Arhgef18, Rho guanine nucleotide exchange factor 18 in Mus musculus

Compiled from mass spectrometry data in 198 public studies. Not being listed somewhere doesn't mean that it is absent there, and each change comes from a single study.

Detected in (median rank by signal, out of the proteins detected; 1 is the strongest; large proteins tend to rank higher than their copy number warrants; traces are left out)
- saliva: no. 210 of 2700 (1 study)
- glomeruli: no. 740 of 9700 (1 study)
- naive CD4+ T cells: no. 540 of 3800 (3 studies, 390 to 800)
- kidney glomerulus: no. 1300 of 8800 (1 study)
- glomerulus: no. 1300 of 5100 (4 studies, 1100 to 2500)
- spleen B cells: no. 1600 of 5900 (2 studies, 1400 to 1800)
- podocytes: no. 1500 of 5500 (2 studies, 430 to 2600)
- ML-1 cells: no. 1900 of 7000 (1 study)
- naive CD8+ T cells: no. 1700 of 4700 (2 studies, 1600 to 1700)
- B cells: no. 1800 of 4700 (2 studies, 1400 to 2100)
- pancreatic cancer cells: no. 2200 of 7100 (1 study)
- natural killer cells: no. 1900 of 4600 (1 study)
- bone marrow inflammatory monocytes: no. 2300 of 6700 (1 study)
- iKras PDAC cells: no. 2100 of 5100 (1 study)
- bone marrow neutrophils: no. 2000 of 4100 (2 studies, 1600 to 2300)
- CD4+ T cells: no. 2600 of 7100 (6 studies, 1300 to 4300)
- E0771 cells: no. 2500 of 6000 (1 study)
- lung neutrophils: no. 2100 of 4200 (1 study)
- frontal cortex: no. 2100 of 4200 (1 study)
- CLU177 cells: no. 2100 of 4100 (1 study)
- olfactory bulb: no. 2000 of 3600 (1 study)
- induced regulatory T cells: no. 2100 of 3800 (1 study)
- colon epithelial cells: no. 2700 of 6200 (2 studies, 1500 to 3800)
- striatum: no. 3000 of 7800 (3 studies, 2900 to 4400)
- activated CD4+ T cells: no. 2400 of 4800 (1 study)
- femur: no. 2800 of 6200 (1 study)
- lung: no. 2800 of 6300 (13 studies, middle half 2300 to 3400)
- full-grown oocytes: no. 2300 of 4200 (1 study)
- T cells: no. 2800 of 6100 (3 studies, 2200 to 5100)
- retina: no. 3000 of 7300 (1 study)
- peritoneal exudate cells: no. 2500 of 4700 (1 study)
- NIH-3T3 cells: no. 2900 of 6200 (2 studies, 2200 to 3500)
- thalamus: no. 3500 of 8800 (1 study)
- spleen: no. 3400 of 8100 (7 studies, 2400 to 4700)
- MH22a cells: no. 3000 of 6300 (1 study)
- blastocyst: no. 2700 of 5200 (2 studies, 2100 to 3300)
- spermatogonia: no. 3200 of 7300 (1 study)
- cortical astrocytes: no. 3100 of 6500 (1 study)
- Hoxb8-derived neutrophils: no. 2400 of 3900 (1 study)
- forearm bone: no. 3100 of 6400 (1 study)
- brain: no. 3300 of 7200 (10 studies, middle half 2900 to 4400)
- embryonic stem cells: no. 2900 of 5600 (15 studies, middle half 2500 to 3300)
- KPK cells: no. 2400 of 3700 (1 study)
- nucleus pulposus: no. 2500 of 4300 (1 study)
- hypothalamus: no. 3200 of 6700 (2 studies, 1800 to 4600)
- small cell lung cancer cells: no. 3000 of 5700 (1 study)
- CGR8 cells: no. 3100 of 6000 (1 study)
- pluripotent stem cells: no. 3400 of 7000 (1 study)
- mIMCD3 cells: no. 3000 of 5400 (1 study)
- blood myeloid cells: no. 3100 of 6000 (1 study)
- mini-oocytes: no. 3200 of 6000 (1 study)
- MIN6 cells: no. 3800 of 8300 (1 study)
- testis: no. 3900 of 8900 (2 studies, 3300 to 4500)
- thoracic aorta: no. 3700 of 7900 (1 study)
- pelvis: no. 3200 of 6100 (1 study)
- ovary: no. 3700 of 7900 (1 study)
- cortical neurons: no. 3900 of 8600 (1 study)
- CD8+ T cells: no. 3400 of 6700 (7 studies, 1600 to 4600)
- blood progenitor cells: no. 3800 of 8300 (1 study)
- peritoneal mast cells: no. 2900 of 4700 (1 study)
- forebrain excitatory neurons: no. 2900 of 4700 (1 study)
- small intestine: no. 3500 of 6900 (1 study)
- kidney: no. 3800 of 7900 (5 studies, 3000 to 4800)
- lung tumor: no. 3200 of 5500 (1 study)
- brown adipose tissue: no. 3400 of 6300 (2 studies, 1500 to 5400)
- epididymal white adipose tissue: no. 3000 of 4800 (1 study)
- tenocytes: no. 3400 of 6200 (1 study)
- hepatoma cells: no. 4100 of 8600 (1 study)
- forebrain: no. 3800 of 7600 (1 study)
- midbrain: no. 3100 of 5100 (1 study)
- AML cells: no. 3300 of 5600 (1 study)
- cerebral cortex: no. 3800 of 7000 (5 studies, 3600 to 4800)
- LM3 cells: no. 3400 of 5800 (1 study)
- liver: no. 3900 of 7300 (13 studies, middle half 3600 to 4500)
- kidney tubules: no. 3700 of 6600 (1 study)
- embryonic fibroblasts: no. 3800 of 6800 (11 studies, middle half 3300 to 4500)
- lung fibroblasts: no. 3900 of 7100 (1 study)
- B16-F10 cells: no. 4000 of 7400 (1 study)
- calvaria: no. 3200 of 4600 (1 study)
- Hoxb8 progenitor cells: no. 3200 of 4800 (1 study)
- brain endothelial cells: no. 4000 of 7200 (1 study)
- Hepa 1-6 cells: no. 4100 of 7800 (1 study)
- colon: no. 4400 of 8700 (2 studies, 3800 to 5100)
- pericytes: no. 3400 of 5000 (1 study)
- prefrontal cortex: no. 3800 of 6200 (1 study)
- pancreas: no. 4300 of 7900 (1 study)
- hippocampus: no. 4100 of 6900 (8 studies, middle half 3800 to 4500)
- NSC-34 cells: no. 3900 of 6300 (1 study)
- nucleus accumbens: no. 3600 of 5400 (1 study)
- lung adenocarcinoma cells: no. 3700 of 5500 (1 study)
- B16 cells: no. 3800 of 5600 (1 study)
- cultured microglia: no. 4200 of 7000 (1 study)
- γδT17 cells: no. 4000 of 6100 (1 study)
- neural progenitor cells: no. 4200 of 6300 (1 study)
- hematopoietic progenitor cells: no. 4300 of 6600 (1 study)
- C2C12 cells: no. 4600 of 7200 (1 study)
- bone marrow: no. 4300 of 6200 (1 study)
- gonadal white adipocytes: no. 4800 of 7600 (1 study)
- adipose tissue: no. 4400 of 6500 (1 study)
- visceral adipose tissue: no. 5200 of 8700 (1 study)
- subcutaneous adipose tissue: no. 5300 of 8700 (1 study)
- stomach: no. 5000 of 7700 (3 studies, 4600 to 5600)
- Th2 cells: no. 4800 of 7100 (1 study)
- pancreatic islets: no. 5300 of 8500 (2 studies, 5300 to 5400)
- spinal cord macrophages: no. 5400 of 8400 (1 study)
- large intestine: no. 5100 of 7300 (1 study)
- BV-2 cells: no. 5400 of 8100 (1 study)
- spinal cord stem cell cultures: no. 5400 of 7700 (1 study)
- primary neurons: no. 6000 of 9200 (1 study)

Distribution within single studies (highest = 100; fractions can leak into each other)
- podocytes 100, mesangial cells 1, glomerular endothelial cells 1
- fractions of neural stem cells: cytosol 100, whole 53, nucleus 5

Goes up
- primary B cells from mouse lymph nodes; MYCi361 vs untreated, both activated: 1.8× (n=3)
- mouse embryonic fibroblasts and early iPSC colonies during reprogramming with Yamanaka factors; day 3 vs day 0 of reprogramming, CYLD-deficient: 1.9× (n=3)
- mouse EPP2 pancreatic cancer cells with doxycycline-induced Cas9; Elp3 knockout vs control, both with 50 nM rapamycin: 1.6× (n=5)
- neutrophils differentiated from mouse Hoxb8 cells for 4 days vs mouse Hoxb8 cell-derived progenitors, before differentiation; day 4 neutrophils vs day 0 progenitors, control cells: 1.6× (n=3)
- mouse kidney medullary (KM) cells; ethanol vs untreated, in wild-type cells: 3.4× (n=3)
- mouse kidney medullary (KM) cells; ethanol vs untreated, in Bbs4 knockout cells: 3× (n=3)
- neural stem cells differentiated in culture from mouse E14 embryonic stem cells; Mettl9 knockout vs wild type: 1.9× (n=3)
- mouse NIH-3T3 fibroblasts; valinomycin vs vehicle: 2.3× (n=3)
- oocytes isolated from mouse ovaries; postnatal day 5 vs day 2: 1.8× (n=6)
- spleen of C57BL/6J mice; 4 weeks vs 1 week of age: 2× (n=10)

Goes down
- primary B cells from mouse lymph nodes, activated in culture; LPS + IL-4 stimulation vs naive: 8.1× (n=3)
- primary B cells from mouse lymph nodes; activated vs naive: 6.6× (n=3)
- CD19+ B cells sorted from lymph nodes of adult C57BL/6 mice; LPS and IL-4 (24 h) vs naive: 4.4× (n=3)
- B cells purified from lymph nodes of adult C57BL/6 mice; anti-CD40 (40 h) vs naive: 2.4× (n=3)
- B cells purified from lymph nodes of adult C57BL/6 mice; anti-CD40 + IL-4 (40 h) vs naive: 15× (n=3)
- B cells purified from lymph nodes of adult C57BL/6 mice; anti-IgM (40 h) vs naive: 35× (n=3)
- B cells purified from lymph nodes of adult C57BL/6 mice; anti-IgM + anti-CD40 (40 h) vs naive: 80× (n=3); this study has 2 more such comparisons
- primary CD4+ T cells from mice transduced with an empty vector; CD3/CD28 activation for 24 h vs non-stimulated, empty vector: 3.7× (n=4)
- primary CD4+ T cells from mice transduced with an empty vector; CD3/CD28 activation for 48 h vs non-stimulated, empty vector: 6.2× (n=4)
- CD8+ T cells from wild-type mice; CD3/CD28 stimulation for 48 h vs not stimulated, Foxk1 knockout: 7.9× (n=4)
- EpCAM+ colonic epithelial cells sorted from distal colon of C57BL/6 mice; wild-type C. rodentium-attached cells (6 dpi) vs uninfected: 1.9× (n=3)
- EpCAM+ colonic epithelial cells sorted from distal colon of C57BL/6 mice; CRM12 C. rodentium-attached cells (6 dpi) vs uninfected: 2× (n=3)
- mouse embryonic fibroblasts and early iPSC colonies during reprogramming with Yamanaka factors; CYLD-deficient vs wild-type, day 3 of reprogramming: 1.6× (n=3)
- mouse embryonic fibroblasts and early iPSC colonies during reprogramming with Yamanaka factors; CYLD-deficient vs wild-type, day 4 of reprogramming: 1.7× (n=3)
- mouse embryonic stem cells (E14TG2a) differentiated towards epiblast-like cells; 48 h of epiblast-like cell induction vs untreated: 1.5× (n=4)
- mouse embryonic stem cells (E14TG2a) differentiated towards epiblast-like cells; 72 h of epiblast-like cell induction vs untreated: 1.6× (n=4)
- mouse E14Tg2a embryonic stem cells; serum/LIF steady state vs 2iL ground state: 4.6× (n=3)
- mouse E14Tg2a embryonic stem cells; epiblast-like stem cells (72 h) vs 2iL ground state: 2.4× (n=3)
- mouse E14Tg2a embryonic stem cells; 2iL to serum/LIF for 1 day vs 2iL: 1.7× (n=3)
- mouse E14Tg2a embryonic stem cells; 2iL to serum/LIF for 3 days vs 2iL: 2.4× (n=3); this study has 2 more such comparisons
- epiblast-like cells differentiated for 48 h from mouse J1 embryonic stem cells vs naive mouse J1 embryonic stem cells cultured in 2i/LIF; epiblast-like cells (48 h differentiation) vs naive embryonic stem cells, both wild type: 1.5× (n=3)
- mouse embryonic stem cell-derived gastruloids; 72 h vs 0 h: 1.8× (n=3)
- mouse embryonic stem cell-derived gastruloids; 96 h vs 0 h: 2.1× (n=3)
- mouse embryonic stem cell-derived gastruloids; 120 h vs 0 h: 2.9× (n=3)
- cultured mouse keratinocytes co-cultured with dermal fibroblasts; Foxn1 overexpression vs GFP control, both in normoxia: 1.5×
- cultured mouse keratinocytes co-cultured with dermal fibroblasts; Foxn1 overexpression vs GFP control, both in hypoxia: 1.7×
- leukemia stem cell-enriched GFP+Kit+ bone marrow cells from mice transplanted with LSK cells transduced with an oncogene; AML1-ETO-driven vs MLL-AF9-driven leukemia: 3.5× (n=4)
- Lin-negative leukemia stem cells sorted from spleens of leukemic mice; Slc6a6 (TauT) knockout vs wild type: 1.7× (n=5)
- cultured primary mouse mast cells; IgE, IL-4 and IL-33 vs untreated: 1.5× (n=4)
- oocyte-like cells (mini-oocytes) induced in culture from mouse embryonic stem cells vs fully grown oocytes collected from ovaries of mice; 4F mini-oocytes (day 21) vs in vivo fully grown oocytes: 1.5× (n=3)
- oocytes isolated from mouse ovaries; postnatal day 15 vs day 10: 1.9× (n=6)
- sorted male germ cells from mouse testis; zygotene vs leptotene spermatocytes: 7.4× (n=3)
- sorted male germ cells from mouse testis; early diplotene vs late pachytene spermatocytes: quantified only in Late pachytene (n=3)
- murine T cells; hypoxia vs normoxia, wild type: 1.5× (n=4)

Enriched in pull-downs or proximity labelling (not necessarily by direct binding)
- streptavidin pull-downs from plantar paw skin of adult mice fed biotin water; Advillin-Cre TurboID vs Cre-negative control, both given biotin water: quantified only in TurboID peripheral terminals (n=9)

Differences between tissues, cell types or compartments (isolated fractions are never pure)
- Mus musculus; GFP-positive interneurons vs GFP-negative cells, both from sham mice: 2.1× higher (n=6)
- Mus musculus nuclear extract; kidney vs liver, ZT4: 2.4× higher (n=3)
- Mus musculus nuclear extract; kidney vs liver, ZT7: 1.5× higher (n=3)
- Mus musculus nuclear extract; kidney vs liver, ZT10: 1.9× higher (n=3)
- Mus musculus nuclear extract; lung vs liver, ZT7: 2.3× higher (n=3)
- Mus musculus nuclear extract; lung vs liver, ZT10: 3.4× higher (n=3)
- mouse neural stem cells; nucleus vs whole cell input: 11× lower (n=4)
- mouse neural stem cells; nucleus vs cytosol: 21× lower (n=4)
- Mus musculus; podocytes vs endothelial cells: 160× higher (n=5)

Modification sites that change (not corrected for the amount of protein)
- S1359 phosphorylation (Q6P9R4): mouse 3T3-L1 adipocytes differentiated in culture; insulin (100 nM, 10 min) vs no insulin, in control cells: quantified only in control insulin (n=6)
- S1359 phosphorylation (Q6P9R4): mouse 3T3-L1 adipocytes differentiated in culture; insulin (100 nM, 10 min) vs no insulin, in dexamethasone-treated cells: quantified only in dex insulin (n=4)
- S1381 phosphorylation (Q6P9R4): mouse 3T3-L1 adipocytes differentiated in culture; insulin (100 nM, 10 min) vs no insulin, in control cells: 7.2× higher (n=6)
- S1381 phosphorylation (Q6P9R4): mouse embryonic stem cells (E14TG2a) differentiated towards epiblast-like cells; 1 h of epiblast-like cell induction vs untreated: 4.7× higher (n=4)
- S1384 phosphorylation (Q6P9R4): mouse 3T3-L1 adipocytes differentiated in culture; insulin (100 nM, 10 min) vs no insulin, in control cells: 11× higher (n=6)
- S1384 phosphorylation (Q6P9R4): mouse 3T3-L1 adipocytes differentiated in culture; antimycin A vs untreated, both insulin-stimulated: 4.8× lower (n=4)
- S1384 phosphorylation (Q6P9R4): mouse embryonic stem cells (E14TG2a) differentiated towards epiblast-like cells; 30 min of epiblast-like cell induction vs untreated: 8.5× higher (n=4)
- S1384 phosphorylation (Q6P9R4): mouse embryonic stem cells (E14TG2a) differentiated towards epiblast-like cells; 1 h of epiblast-like cell induction vs untreated: 7.9× higher (n=4)
- S1385 phosphorylation (Q6P9R4): mouse 3T3-L1 adipocytes differentiated in culture; insulin (100 nM, 10 min) vs no insulin, in control cells: 4.6× higher (n=6)
- S1385 phosphorylation (Q6P9R4): mouse embryonic stem cells (E14TG2a) differentiated towards epiblast-like cells; 5 min of epiblast-like cell induction vs untreated: 15× higher (n=4)
- S1385 phosphorylation (Q6P9R4): mouse embryonic stem cells (E14TG2a) differentiated towards epiblast-like cells; 1 h of epiblast-like cell induction vs untreated: 8.1× higher (n=4)
- S961 phosphorylation (Q6P9R4): mouse 3T3-L1 adipocytes differentiated in culture; insulin (100 nM, 10 min) vs no insulin, in control cells: 2.4× higher (n=6)
- S961 phosphorylation (Q6P9R4): mouse embryonic stem cells (E14TG2a) differentiated towards epiblast-like cells; 72 h of epiblast-like cell induction vs untreated: 3.4× lower (n=4)
- T1389 phosphorylation (Q6P9R4): mouse 3T3-L1 adipocytes differentiated in culture; insulin (100 nM, 10 min) vs no insulin, in control cells: 5.3× higher (n=6)
- T1389 phosphorylation (Q6P9R4): mouse embryonic stem cells (E14TG2a) differentiated towards epiblast-like cells; 30 min of epiblast-like cell induction vs untreated: 7.4× higher (n=4)
- T1389 phosphorylation (Q6P9R4): mouse embryonic stem cells (E14TG2a) differentiated towards epiblast-like cells; 1 h of epiblast-like cell induction vs untreated: 6.9× higher (n=4)